Title: Phosphohexomutase (CD630_23180), Clostridioides difficile [Q185J2]

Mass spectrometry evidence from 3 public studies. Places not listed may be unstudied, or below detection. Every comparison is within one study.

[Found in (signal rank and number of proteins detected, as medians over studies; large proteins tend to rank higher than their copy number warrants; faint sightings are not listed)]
cultured cells  rank 290 of 1600 (3 studies, 260 to 1000)
cultured cells (Clostridioides difficile with Agathobacter rectalis)  rank 470 of 1700 (1 study)

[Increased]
Clostridioides difficile 630 grown anaerobically in mGAM medium | co-culture with Agathobacter rectalis vs mono-culture | 2.9-fold (n=4)